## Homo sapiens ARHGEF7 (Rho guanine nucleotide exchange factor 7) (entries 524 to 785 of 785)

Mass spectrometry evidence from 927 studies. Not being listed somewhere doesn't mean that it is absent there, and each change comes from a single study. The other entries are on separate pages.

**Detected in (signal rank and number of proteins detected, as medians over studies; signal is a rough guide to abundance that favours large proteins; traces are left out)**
- Flp-In T-REx 293 cells; #3800 of 8300 (1 study)
- UM-UC-3 cells; #3000 of 5200 (1 study)
- EA.hy926 cells; #3700 of 7900 (2 studies, 3500 to 3900)
- mature monocyte-derived dendritic cells (Homo sapiens with human herpesvirus 1); #2600 of 3800 (1 study)
- RPTEC/TERT1 cells; #2700 of 4000 (1 study)
- jejunal enterocytes; #3300 of 6200 (1 study)
- 451Lu cells; #2600 of 4000 (1 study)
- RCC4 cells; #3300 of 6300 (1 study)
- peripheral blood AML blasts; #3100 of 5500 (1 study)
- blastocyst; #3200 of 5800 (1 study)
- OV81.2 cells; #3600 of 7200 (1 study)
- vertebra bone marrow; #3100 of 5400 (1 study)
- pancreatic stroma; #3100 of 5300 (1 study)
- vertebra; #3200 of 5700 (1 study)
- Capan-2 cells; #3000 of 4900 (1 study)
- peripheral blood leukemia cells; #3200 of 5600 (3 studies, 3100 to 3400)
- skin tumor; #3500 of 6500 (1 study)
- AGS cells; #3100 of 5300 (3 studies, 2800 to 3500)
- MEG-01 cells; #3700 of 7300 (2 studies, 3500 to 3800)
- RPMI-8226 cells; #3400 of 6200 (2 studies, 3200 to 3600)
- oral squamous cell carcinoma; #2900 of 4600 (1 study)
- exocrine pancreas parenchyma; #3300 of 5900 (1 study)
- A549 cells (Homo sapiens with Human adenovirus C serotype 5); #3300 of 5600 (1 study)
- carotid atherosclerotic plaque; #2900 of 4400 (1 study)
- stem cell-derived islets; #3000 of 4700 (1 study)
- entorhinal cortex; #3000 of 4800 (1 study)
- HBEC3-KT cells; #3000 of 4600 (1 study)
- pleura; #3300 of 5500 (1 study)
- skull bone marrow; #2900 of 4300 (1 study)
- liver; #3200 of 5300 (9 studies, middle half 2400 to 3300)
- nasal epithelium ALI culture (Homo sapiens with Severe acute respiratory syndrome coronavirus 2); #2900 of 4300 (1 study)
- Huh7 cells; #3900 of 7500 (8 studies, middle half 3300 to 4200)
- LS174T cells; #3100 of 4700 (2 studies, 2200 to 3900)
- pelvis bone marrow; #3300 of 5500 (1 study)
- proximal tubular epithelial cells; #3600 of 6400 (1 study)
- SK-N-BE(2) cells; #3700 of 6600 (2 studies, 3500 to 3800)
- A549-ACE2 cells (Homo sapiens with Severe acute respiratory syndrome-related coronavirus); #3400 of 5700 (1 study)
- nasal epithelium ALI culture; #3000 of 4300 (1 study)
- aortic smooth muscle cells; #3300 of 5300 (1 study)
- PNT1A cells; #3300 of 5300 (1 study)
- 1321N1 cells; #4800 of 11000 (1 study)
- AML cells; #3600 of 6000 (3 studies, 2900 to 3700)
- SK-N-BE(2) cells (Homo sapiens with Human alphaherpesvirus 3); #3500 of 5600 (1 study)
- CA1 region of hippocampus; #3400 of 5300 (1 study)
- OVCAR-3 cells; #4400 of 8700 (2 studies, 4200 to 4600)
- A549 cells (Homo sapiens with Influenza B virus); #3400 of 5300 (1 study)
- pelvis; #3500 of 5400 (1 study)
- Huh7 cells (Homo sapiens with SARS coronavirus); #3800 of 6500 (1 study)
- prostate cancer organoids; #4000 of 7100 (1 study)
- HCT-15 cells; #3700 of 5900 (2 studies, 3100 to 4200)
- H1299 cells; #4100 of 7500 (2 studies, 3100 to 5200)
- N/TERT-1 keratinocytes; #4000 of 6900 (1 study)
- telencephalic organoids; #3700 of 5900 (1 study)
- Huh7 cells (Homo sapiens with MERS coronavirus); #4000 of 6900 (1 study)
- HCCLM3 cells; #3700 of 5800 (1 study)
- OVSAHO cells; #3400 of 5000 (1 study)
- astrocytes (Homo sapiens with Severe acute respiratory syndrome coronavirus 2); #3700 of 5600 (1 study)
- pluripotent stem cells; #3700 of 5600 (1 study)
- jejunal mucosa; #4000 of 6400 (1 study)
- astrocytes; #3700 of 5600 (1 study)
- A673 cells; #4000 of 6300 (1 study)
- astrocytes (Homo sapiens with Human immunodeficiency virus 1 with Severe acute respiratory syndrome coronavirus 2); #3800 of 5600 (1 study)
- CD8+ CAR-T cells; #4100 of 6400 (1 study)
- synovial membrane; #4300 of 7000 (1 study)
- NCI-H2030 cells; #3900 of 5600 (2 studies, 3400 to 4300)
- EBC-1 cells; #4400 of 7100 (1 study)
- Calu-3 cells (Homo sapiens with Severe acute respiratory syndrome coronavirus 2); #4600 of 7500 (2 studies, 4100 to 5100)
- Calu-3 cells; #4600 of 7400 (2 studies, 4300 to 4900)
- jejunal enteroids; #4500 of 6700 (1 study)
- KYSE-270 cells; #5000 of 8300 (1 study)
- IMR-90 cells; #4800 of 7500 (1 study)
- OV231 cells; #4800 of 7200 (1 study)
- SU.86.86 cells; #5000 of 7900 (1 study)
- LNCaP AI cells; #4600 of 6700 (1 study)

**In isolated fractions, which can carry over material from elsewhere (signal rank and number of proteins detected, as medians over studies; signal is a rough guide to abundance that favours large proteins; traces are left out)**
- brain white matter, myelin; #160 of 4600 (1 study)
- cerebral cortex, synaptoneurosomes; #540 of 5400 (1 study)
- cerebral cortex, insoluble fraction; #280 of 1200 (1 study)
- brain, sarkosyl-insoluble fraction; #460 of 2500 (1 study)
- retinal pigment epithelium, mitochondria-enriched fraction; #660 of 4100 (1 study)
- frontal cortex, sarkosyl-insoluble fraction; #560 of 2100 (1 study)
- angular gyrus, Sarkosyl-soluble fraction; #800 of 4000 (1 study)
- cerebral cortex, microvessels; #1000 of 6100 (1 study)
- Jurkat cells, extracellular vesicles; #890 of 4600 (1 study)
- angular gyrus, sarkosyl-insoluble fraction; #1200 of 7500 (1 study)
- fibroblasts, organelles (Homo sapiens with Murine respirovirus); #1300 of 6700 (1 study)
- fibroblasts, organelles; #1400 of 6700 (1 study)
- fibroblasts, cytosol; #1300 of 6100 (1 study)
- fibroblasts, cytosol (Homo sapiens with Murine respirovirus); #1400 of 5900 (1 study)
- iPSC-derived cardiac fibroblast matrix, decellularized extracellular matrix; #1400 of 5700 (1 study)
- HBEC34-KT cells, culture medium; #1500 of 5000 (1 study)
- Huh7 cells, cytoplasm; #1700 of 5700 (1 study)

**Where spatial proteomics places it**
- nucleus (UniProt gives cell junction and focal adhesion); U2OS cells, CFBE41o- cells
- plasma membrane; HFFF2 cells, HEK293 cells
- cytosol; THP-1 cells, iNeurons

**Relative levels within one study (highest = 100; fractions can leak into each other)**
- HCC1187 cells 100, SK-BR-3 cells 97, BT-549 cells 75, HCC1954 cells 68, down to HCC1569 cells 55
- Kupffer cells 100, liver sinusoidal endothelial cells 74, hepatic stellate cells 56, hepatocytes 17
- A-498 cells 100, Caki-2 cells 98, Caki-1 cells 60, ACHN cells 47, down to ECRF24 cells 24
- ME-1 cells 100, ML-2 cells 78, SD-1 cells 75, Mono-Mac-6 cells 74, down to HL-60 cells 10
- A375 cells 100, SK-MEL-3 cells 84, G-361 cells 71, SK-MEL-1 cells 65, down to RPMI-7951 cells 34
- COR-L24 cells 100, TT cells 58, SU.86.86 cells 10, KYSE-270 cells 10
- foreskin fibroblasts 100, embryonic stem cells 54, 2102Ep cells 26
- iPSC-derived endothelial cells 100, HUVEC 83, induced pluripotent stem cells 29
- fractions of trophectoderm stem cells: extracellular vesicles 100, nanovesicles 49, whole 43
- Jurkat cells 100, SK-N-AS cells 67, CAL-33 cells 59, HEK293T cells 36
- stromal vascular fraction 100, white adipose tissue 72, adipocytes 43
- HCT116 cells 100, RPE1 cells 74, U2OS cells 48, HEK293T cells 47
- SNU-182 cells 100, SNU-387 cells 97, HepG2 cells 62, PH5CH hepatocytes 61, down to HLE cells 25
- LPS141 cells 100, Jurkat cells 82, SK-MEL-147 cells 74, BLM cells 56, down to K562 cells 33
- SW1990 cells 100, HPAC cells 84, Panc 10.05 cells 48, MIA PaCa-2 cells 46, down to PANC-1 cells 20
- SNU-182 cells 100, SNU-387 cells 96, HepG2 cells 62, Hep3B cells 61, down to HLE cells 25
- fractions of neural stem cells: cytosol 100, whole 88, nucleus 37

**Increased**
- PeS-9 (4 µM, 48 h) vs DMSO vehicle [human 22Rv1 prostate cancer cells]: quantified only in PeS-9 48 h (n=3)
- BT-549 triple-negative breast cancer cells vs non-tumorigenic MCF-10A cells [human BT-549 breast cancer cells vs human MCF-10A breast epithelial cells]: 12x (n=9)
- day 70 vs day 0 of differentiation [human cerebral organoids derived from stem cells]: 1.4x (n=4)
- day 120 vs day 0 of differentiation [human cerebral organoids derived from stem cells]: 1.5x (n=4)
- cortical organoids (IDMA medium) vs undifferentiated iPSCs [10-week cortical organoids differentiated from human induced pluripotent stem cells vs human induced pluripotent stem cells (UCLiOO017-A-1 line)]: 3.9x (n=3)
- cortical organoids (BrainPhys medium) vs undifferentiated iPSCs [10-week cortical organoids differentiated from human induced pluripotent stem cells vs human induced pluripotent stem cells (UCLiOO017-A-1 line)]: 3x (n=3)
- conversion into adipocyte-like cells vs non-converted fibroblasts [normal human dermal fibroblasts cultured in vitro]: 1.7x (n=6)
- doxycycline-induced EWSR1-FLI1 knockdown vs untreated [human EW-7 Ewing sarcoma cells with doxycycline-inducible EWSR1-FLI1 shRNA]: 1.5x (n=3)
- ATP5MG-tFT expression vs no fusion protein [human HEK293 Flp-In T-REx cells]: quantified only in ATP5MG-tFT (n=4)
- HNF4A DNA-binding domain deletion vs wild type, at day 16 [immature hepatocytes (day 16 of differentiation) derived from human embryonic stem cells]: quantified only in Day 16 DBD mutant (n=4)
- serum-free substitute vs fetal bovine serum at seeding, 2 weeks culture [3D spheroids of primary human hepatocytes]: quantified only in Serum-free week 2 (n=4)
- PSTK knockout vs wild type [human HT-1080 cells]: 1.7x (n=5)
- Ngn2-induced neurons (18 days) vs hiPSCs [human hiPSC-derived Ngn2-induced neurons vs human hiPSCs]: 2.8x (n=2)
- day 2 vs day 0 of neuronal differentiation [H9 human embryonic stem cells differentiating into induced neurons by NGN2 induction]: 1.4x (n=2)
- day 4 vs day 0 of neuronal differentiation [H9 human embryonic stem cells differentiating into induced neurons by NGN2 induction]: 1.6x (n=2)
- day 6 vs day 0 of neuronal differentiation [H9 human embryonic stem cells differentiating into induced neurons by NGN2 induction]: 1.8x (n=2)
- day 8 vs day 0 of neuronal differentiation [H9 human embryonic stem cells differentiating into induced neurons by NGN2 induction]: 1.8x (n=2); this study has 2 more such comparisons
- 9 days of differentiation vs undifferentiated iPSCs [human iPSC-derived NGN2-induced glial-free excitatory neurons (igNeurons) differentiated from iPSCs]: 1.6x (n=3)
- day 40 neurons vs undifferentiated iPSCs [human iPSC-derived NGN2-induced glial-free excitatory neurons (igNeurons) differentiated from iPSCs]: 2.6x (n=3)
- iPSC-derived endothelial cells (day 21) vs undifferentiated iPSCs [human iPSC-derived endothelial cells vs human induced pluripotent stem cells]: 3.5x (n=3)
- day 14 of neuronal differentiation vs undifferentiated iPSCs [human KOLF2.1J iPSCs differentiated into neurons in culture]: 1.5x (n=5)
- day 21 of neuronal differentiation vs undifferentiated iPSCs [human KOLF2.1J iPSCs differentiated into neurons in culture]: 1.6x (n=5)
- day 28 of neuronal differentiation vs undifferentiated iPSCs [human KOLF2.1J iPSCs differentiated into neurons in culture]: 1.6x (n=5)
- differentiation day 2 (48 h) vs proliferating myoblasts (day -1) [immortalized human KM155C25 skeletal muscle satellite cells]: 1.3x (n=3)
- differentiation day 3 (72 h) vs proliferating myoblasts (day -1) [immortalized human KM155C25 skeletal muscle satellite cells]: 1.5x (n=3)
- differentiation day 4 (96 h) vs proliferating myoblasts (day -1) [immortalized human KM155C25 skeletal muscle satellite cells]: 1.6x (n=3)
- hepatocellular carcinoma tumor vs adjacent non-tumor tissue [liver tissue from patients with hepatocellular carcinoma]: 1.6x (n=124)
- day 15 of differentiation vs day 0, wild type [human LUHMES cells differentiated towards neurons in culture]: 1.6x (n=3)
- STARD7 shRNA knockdown vs control shRNA [human MCF7 breast cancer cells]: 1.6x (n=3)
- MDA-MB-231 triple-negative breast cancer cells vs non-tumorigenic MCF-10A cells [human MDA-MB-231 breast cancer cells vs human MCF-10A breast epithelial cells]: 10x (n=9)
- doxycycline-induced EWSR1-FLI1 knockdown vs untreated [human MHH-ES-1 Ewing sarcoma cells with doxycycline-inducible EWSR1-FLI1 shRNA]: 1.8x (n=3)
- day 10 vs day 1 of differentiation, with IGF1 [primary human myotubes differentiated in culture from skeletal muscle myoblasts in serum-free medium]: 1.6x (n=4)
- STAU1 knockdown vs control [human RD embryonal rhabdomyosarcoma cells]: 2.3x (n=3)
- differentiated vs undifferentiated, wild type [human SH-SY5Y neuroblastoma cells]: 1.6x (n=3)
- 4 days vs 0 min of differentiation [human pluripotent stem cells differentiating into cerebral organoids]: 1.4x (n=4)
- 8 days vs 0 min of differentiation [human pluripotent stem cells differentiating into cerebral organoids]: 1.6x (n=4)
- SW620 vs SW480 cells [human SW620 colorectal adenocarcinoma cells vs human SW480 colorectal adenocarcinoma cells]: 1.4x (n=3)
- reconditioning with whole blood vs decellularized [tissue-engineered human veins]: 1.3x (n=15)

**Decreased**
- PRDX6 knockdown vs control siRNA, both with 4 Gy ionizing radiation [human A549 lung carcinoma cells]: 2.8x (n=3)
- EBV infection (4 days) vs uninfected [primary B cells isolated from human peripheral blood and cultured]: 1.3x (n=3)
- c9+FTLD-TDP vs healthy control [brain tissue from human donors]: 2.1x (n=10)
- 50 µM morphine (24 h) vs untreated [extracellular vesicles released by primary human brain microvascular endothelial cells grown in culture]: 2.5x (n=3)
- 3D bioreactor vs 2D plate culture, supermeres [conditioned medium of human DiFi colorectal cancer cells]: quantified only in Supermere 2D (n=3)
- cerebral amyloid angiopathy vs non-demented controls (Braak 0-3) [frontal cortex tissue homogenates from human donors]: 1.8x (n=5)
- E326K GCase overexpression vs empty vector [human Flp-In T-REx HEK293 cells inducibly expressing V5-FLAG-tagged GCase or empty vector]: 1.4x (n=2)
- L444P GCase overexpression vs empty vector [human Flp-In T-REx HEK293 cells inducibly expressing V5-FLAG-tagged GCase or empty vector]: 1.3x (n=2)
- dengue virus 2 infection vs mock, in empty-vector control cells [human Huh7.5 hepatoma cells transduced with lentivirus]: 2.2x (n=5)
- lesional psoriasis skin vs healthy control skin [laser-microdissected inner epidermis (excluding stratum corneum) of human skin biopsies]: 1.6x (n=8)
- day 7 of differentiation vs day 0 iPSCs [human Ff-I01 iPSCs differentiated into hepatocyte-like cells in 2D culture]: 2x (n=3)
- day 9 of differentiation vs day 0 iPSCs [human Ff-I01 iPSCs differentiated into hepatocyte-like cells in 2D culture]: 1.7x (n=3)
- day 11 of differentiation vs day 0 iPSCs [human Ff-I01 iPSCs differentiated into hepatocyte-like cells in 2D culture]: 1.5x (n=3)
- day 13 of differentiation vs day 0 iPSCs [human Ff-I01 iPSCs differentiated into hepatocyte-like cells in 2D culture]: 1.6x (n=3); this study has 2 more such comparisons
- MALAT1 knockdown vs negative control [human LM3 hepatocellular carcinoma cells]: 1.6x (n=3)
- PLXNB2 siRNA knockdown vs control siRNA, both as clusters [human MDA-MB-231 breast cancer cells]: 2x (n=3)
- 500 nM brequinar (7 days) vs DMSO [human PaTu-8902 pancreatic cancer cells]: 1.4x (n=3)
- 5 uM brequinar (24 h) vs DMSO [human PaTu-8988T pancreatic cancer cells]: 1.4x (n=3)
- 2 days after wounding vs 1 day after wounding [full-thickness skin biopsies from leg wounds of healthy older adults]: 1.4x (n=14)
- 7 days after wounding vs 1 day after wounding [full-thickness skin biopsies from leg wounds of healthy older adults]: 1.4x (n=14)

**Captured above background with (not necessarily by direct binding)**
- FLAG-TurboID-UPF1 vs FLAG-TurboID alone, in SMG7 knockout cells with SMG5 knockdown [streptavidin pull-downs of biotinylated proteins from human Flp-In T-REx 293 cells expressing FLAG-TurboID constructs]: quantified only in UPF1 KO+SMG5 KD (n=3)
- anti-Protrudin immunoprecipitation vs no-antibody control [immunoprecipitates from DSP-crosslinked human HCT116 cells]: 3.8x (n=3)
- FLAG-NCK1 pull-down vs empty vector [anti-FLAG pull-downs from human HCT116 cells]: 5x (n=6)
- APEX2-ULK1 vs APEX2 alone, both with non-targeting siRNA [APEX2 proximity-labelling streptavidin pull-downs from human HEK293 Flp-In T-REx cells]: 4x (n=3)
- GFP-Scribble pull-down vs GFP alone [anti-GFP pull-downs from human HEK293 cells transfected with GFP or GFP-Scribble]: quantified only in GFP-Scribble (n=3)
- EGFP-MAST1 truncation mast27 pull-down vs EGFP alone [GFP-Trap pull-downs from human HEK293 cells overexpressing EGFP-tagged constructs]: 360x (n=3)
- EGFP-MAST1 truncation mast116 pull-down vs EGFP alone [GFP-Trap pull-downs from human HEK293 cells overexpressing EGFP-tagged constructs]: 260x (n=3)
- EGFP-MAST1 truncation mast168 pull-down vs EGFP alone [GFP-Trap pull-downs from human HEK293 cells overexpressing EGFP-tagged constructs]: 260x (n=3)
- FLAG-SCRIB pull-down vs control pull-down [anti-FLAG pull-downs from human HEK293T cells]: 7700x (n=9)
- APEX2-SEC13 vs APEX2 alone, in TECPR2 mutant cells [human 293T cells expressing APEX2 alone or APEX2-tagged ER exit site components]: quantified only in MUT SEC13 (n=4)
- PSMC2-BirA* pull-down vs BirA* alone [streptavidin pull-downs from human HEK293T (Flp-In T-REx 293) cells with tetracycline-induced expression of the biotin ligase BirA*, grown with biotin]: 5x (n=4)
- PXN N-terminal proteoform pull-down vs eDHFR control [Virotrap particle anti-FLAG pull-downs from human HEK293T cells]: quantified only in PXN proteoform (n=3)
- MCP-HSF1-VIRF2 pull-down vs unfused MCP pull-down [anti-FLAG pull-downs from human HEK293T cells expressing dCas9 and a CXCR4-targeting gRNA]: quantified only in HSF1-VIRF2 (n=4)
- MCP-VIRF2-HSF1 pull-down vs unfused MCP pull-down [anti-FLAG pull-downs from human HEK293T cells expressing dCas9 and a CXCR4-targeting gRNA]: quantified only in VIRF2-HSF1 (n=4)
- MCP-MLLx3-HSF1 pull-down vs unfused MCP pull-down [anti-FLAG pull-downs from human HEK293T cells expressing dCas9 and a CXCR4-targeting gRNA]: quantified only in MLLx3-HSF1 (n=4)
- MCP-E1A-HSF1-MLLx3 pull-down vs unfused MCP pull-down [anti-FLAG pull-downs from human HEK293T cells expressing dCas9 and a CXCR4-targeting gRNA]: quantified only in E1A-HSF1-MLLx3 (n=4)
- MCP-VIRF2-ICP4-11-MLLx3 pull-down vs unfused MCP pull-down [anti-FLAG pull-downs from human HEK293T cells expressing dCas9 and a CXCR4-targeting gRNA]: quantified only in VIRF2-ICP4-MLLx3 (n=4)
- FLAG-NCK1 pull-down vs empty vector [anti-FLAG pull-downs from human HKE3 cells]: 3.4x (n=6)
- CDK5RAP2 pull-down vs no-antibody control, DMSO-treated [centrosome-bait immunoprecipitates from iPSC-derived human neural stem cells (day 15)]: quantified only in CDK5RAP2 DMSO (n=4)
- CDK5RAP2 pull-down vs no-antibody control, both nocodazole-treated [centrosome-bait immunoprecipitates from iPSC-derived human neural stem cells (day 15)]: quantified only in CDK5RAP2 nocodazole (n=4)
- CDK5RAP2 pull-down vs no-antibody control [centrosome-bait immunoprecipitates from iPSC-derived human neurons (day 40)]: quantified only in CDK5RAP2 (n=4)
- BirA-KINDLIN3 vs wild type, both with biotin [streptavidin pull-downs from human NB4 promyelocytic leukemia cells differentiated with ATRA for 7 days]: quantified only in BirA-KINDLIN3 + biotin (n=3)
- probe 2 vs Navtemadlin alone without probe [streptavidin-enriched proteins from human SJSA-1 cells photo-crosslinked with clickable probes]: quantified only in Probe 2 (n=4)
- OP-1 probe (10 µM) vs null probe (20 µM) [biotin-azide Neutravidin pull-downs of photo-crosslinked probe-labelled proteins from human SJSA-1 cells]: quantified only in OP-1 probe (n=4)
- APEX2-ULK1 wild type vs APEX2 alone, both tethered to mitochondria [APEX2 proximity-labelling streptavidin pull-downs from human U2OS Flp-In T-REx cells expressing mitochondria-anchored FRB-FIS1]: 4.2x (n=3)

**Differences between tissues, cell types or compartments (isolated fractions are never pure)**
- embryonal carcinoma cells vs foreskin fibroblasts [Homo sapiens]: 3.2x lower (n=3)
- primary adipocytes vs stromal vascular fraction [Homo sapiens]: 2x lower (n=7)
- heparin cation exchange peak vs protein extract [guanidine-HCl extracts of thoracic aortic aneurysm tissue from patients]: 13x higher (n=4)
- density fraction 4 (endo-lysosomal-enriched EVs) vs fraction 1 (plasma membrane-enriched EVs) [extracellular vesicles isolated by density gradient from postmortem brain tissue of individuals with Alzheimer's disease]: 2.2x higher (n=8)
- nucleus vs cytosol, resting cells [Homo sapiens CD4+ T cells]: 3.6x lower (n=3)
- membrane/organelle fraction vs cytosol, resting cells [Homo sapiens CD4+ T cells]: 2x lower (n=3)
- isolated cerebral vessels vs bulk cortical tissue [cortical brain tissue of healthy adult humans]: 3.1x lower (n=4)
- supermeres vs extracellular vesicle pellet, 2D culture [conditioned medium of human DiFi colorectal cancer cells]: quantified only in Supermere 2D (n=3)
- embryonic stem cells vs foreskin fibroblasts [Homo sapiens]: 1.8x lower (n=3)
- fibroblastic foci vs IPF alveoli [laser-capture microdissected formalin-fixed lung tissue from humans]: 180x lower (n=12)
- fibroblasts vs iPSCs [Homo sapiens]: 1.3x higher (n=3)
- immortalized HCMEC/D3 cells vs primary HBMVEC [Homo sapiens]: 1.6x lower (n=3)
- nuclear fraction vs cytoplasmic fraction [Homo sapiens HEK293F cells]: 2.2x lower (n=4)
- hepatic stellate cells vs hepatocytes [Homo sapiens]: 3.5x higher (n=3)
- HUVECs vs iPSCs [Homo sapiens]: 2.8x higher (n=3)
- neurites vs somata, wild-type ZNF804A [Homo sapiens iPSC-derived cortical neurons]: 1.7x higher (n=5)
- CD44-negative GLAST-negative oligodendrocyte-like cells vs CD44-positive GLAST-positive astrocyte-like cells [sorted cells of the IDH1-mutant astrocytoma-derived line LGG275 after growth factor withdrawal]: 1.6x higher (n=3)
- liver sinusoidal endothelial cells vs hepatocytes [Homo sapiens]: 4.3x higher (n=3)
- nucleus vs whole cell input [human neural stem cells]: 2.3x lower (n=4)
- nucleus vs cytosol [human neural stem cells]: 2.7x lower (n=4)
- islets vs exocrine tissue, non-pregnant [Homo sapiens]: 1.5x lower (n=6)
- skull vs pelvis [Homo sapiens]: 1.6x higher (n=15)
- extracellular vesicles vs whole cell lysate [Homo sapiens trophectoderm stem cells]: 2.4x higher (n=6)
- white matter vs cortex in control brain [laser-microdissected formalin-fixed post-mortem human brain tissue]: 3.8x lower (n=3)

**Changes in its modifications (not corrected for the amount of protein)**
- S123 phosphorylation (Q14155): 10% serum (10 min) vs untreated [human cardiac myocytes (HCM) in culture]: 13x higher (n=4)
- S176 phosphorylation (Q14155): CRP-XL (10 µg/ml, 5 min) vs resting [washed blood platelets from healthy adult volunteers]: 1.6x higher (n=5)
- S176 phosphorylation (Q14155): 10% serum (10 min) vs untreated [human BT-474 cells]: 10x lower (n=4)
- S176 phosphorylation (Q14155): 10% serum (10 min) vs untreated [human DLD-1 cells]: 3.3x lower (n=4)
- S176 phosphorylation (Q14155): 10% serum (10 min) vs untreated [human ML-1 cells]: 2.1x lower (n=4)
- S176 phosphorylation (Q14155): additional 10% serum (10 min) vs untreated [human SU-DHL-4 cells]: 2.1x higher (n=4)
- S249 phosphorylation (Q14155): vvDD-IL2 vaccinia virus infection vs mock [human PANC-1 pancreatic carcinoma cells]: 1.5x lower (n=4)
- S257 phosphorylation (Q14155): activation for 6 h vs unstimulated [human Jurkat T cells]: 2x higher (n=3)
- S257 phosphorylation (Q14155): activation for 18 h vs unstimulated [human Jurkat T cells]: 1.9x higher (n=3)
- S392 phosphorylation (Q14155): 10% serum (10 min) vs untreated [human HaCaT cells]: 7.9x higher (n=4)
- S518 phosphorylation (Q14155): CT45 siRNA vs control siRNA, untreated [human 59M ovarian cancer cells]: 1.6x lower (n=4)
- S518 phosphorylation (Q14155): CT45 siRNA vs control siRNA, carboplatin [human 59M ovarian cancer cells]: 1.6x lower (n=4)
- S518 phosphorylation (Q14155): activation for 15 min vs unstimulated [human Jurkat T cells]: 2.5x higher (n=3)
- S518 phosphorylation (Q14155): activation for 6 h vs unstimulated [human Jurkat T cells]: 2.3x higher (n=3)
- S518 phosphorylation (Q14155): activation for 18 h vs unstimulated [human Jurkat T cells]: 3x higher (n=3)
- S518 phosphorylation (Q14155): cisplatin for 24 h vs untreated, V5-CT45 cells [human OVCAR5 ovarian cancer cells]: 2x lower (n=4)
- S518 phosphorylation (Q14155): vvDD-IL2 vaccinia virus infection vs mock [human PANC-1 pancreatic carcinoma cells]: 1.6x lower (n=4)
- S518 phosphorylation (Q14155): 4 days vs 0 min of differentiation [human pluripotent stem cells differentiating into cerebral organoids]: 1.4x higher (n=4)
- S518 phosphorylation (Q14155): 8 days vs 0 min of differentiation [human pluripotent stem cells differentiating into cerebral organoids]: 1.4x higher (n=4)
- S594 phosphorylation (Q14155): 10% serum (10 min) vs untreated [human ML-1 cells]: 6.5x higher (n=4)
- S676 phosphorylation (Q14155): USP7 inhibitor (2 h) vs untreated [human retinal pigment epithelial cells]: 1.9x lower (n=3)
- S676 phosphorylation (Q14155): USP7 inhibitor (4 h) vs untreated [human retinal pigment epithelial cells]: 1.9x lower (n=2)
- S676 phosphorylation (Q14155): okadaic acid vs untreated [human retinal pigment epithelial cells]: 1.4x lower (n=3)
- S676 phosphorylation (Q14155): lipid-tethered Siglec-9 glycopolypeptide vs vehicle, both with LPS for 5 min [CMAS knockout THP-1 macrophages stimulated with LPS]: 1.4x lower (n=3)
- S694 phosphorylation (Q14155): 30 min anti-IgM stimulation vs unstimulated, both with DMSO solvent [human BL-2 Burkitt lymphoma cells]: 3.1x higher (n=2)
- S694 phosphorylation (Q14155): CRP-XL (10 µg/ml, 5 min) vs resting [washed blood platelets from healthy adult volunteers]: 1.9x higher (n=5)
- S694 phosphorylation (Q14155): 10% serum (10 min) vs untreated [human cardiac myocytes (HCM) in culture]: 4.3x higher (n=4)
- S694 phosphorylation (Q14155): MRTX1257 (24 h) vs DMSO [human NCI-H358 lung cancer cells]: 2x lower (n=4)
- S694 phosphorylation (Q14155): 10% serum (10 min) vs untreated [human HaCaT cells]: 2.6x higher (n=4)
- S694 phosphorylation (Q14155): erdafitinib-resistant vs parental [human JMSU1 bladder cancer cells]: 3.2x higher (n=3)
- S694 phosphorylation (Q14155): DYRK1B-SFB overexpression (doxycycline, 36 h) vs DYRK1B control line [human RPE1 epithelial cells]: 1.3x higher (n=2)
- S694 phosphorylation (Q14155): 2 µM rosiglitazone vs solvent control [differentiated human SGBS adipocytes at day 12]: 2x higher (n=4)
- S694 phosphorylation (Q14155): differentiated adipocytes (solvent) vs preadipocytes [differentiated human SGBS adipocytes at day 12 vs human SGBS preadipocytes]: 2.9x lower (n=4)
- S694 phosphorylation (Q14155): LB-100 (4 µM, 12 h) vs untreated [human SW-480 colorectal adenocarcinoma cells]: 4.2x higher (n=4)
- S694 phosphorylation (Q14155): thapsigargin (1 h) vs DMSO control [human U2OS cells]: 2.4x higher (n=4)
- S703 phosphorylation (Q14155): CRP-XL (10 µg/ml, 5 min) vs resting [washed blood platelets from healthy adult volunteers]: 7.3x higher (n=5)
- S703 phosphorylation (Q14155): 10% serum (10 min) vs untreated [human cardiac myocytes (HCM) in culture]: 4.2x higher (n=4)
- S703 phosphorylation (Q14155): Salmonella infection (30 min) vs uninfected [human HCT116 cells]: 4.3x higher (n=3)
- S703 phosphorylation (Q14155): Salmonella infection (2 h) vs uninfected [human HCT116 cells]: 2.1x higher (n=3)
- S703 phosphorylation (Q14155): Salmonella infection for 2 h vs 30 min [human HCT116 cells]: 1.8x lower (n=3)
- T603 phosphorylation (Q14155): 10% serum (10 min) vs untreated [human cardiac myocytes (HCM) in culture]: 4.8x higher (n=4)
- T603 phosphorylation (Q14155): 10% serum (10 min) vs untreated [human HaCaT cells]: 2.3x higher (n=4)
- T603 phosphorylation (Q14155): 10% serum (10 min) vs untreated [human ML-1 cells]: 3x higher (n=4)
- Y174 phosphorylation (Q14155): 10% serum (10 min) vs untreated [human ML-1 cells]: 8.9x lower (n=4)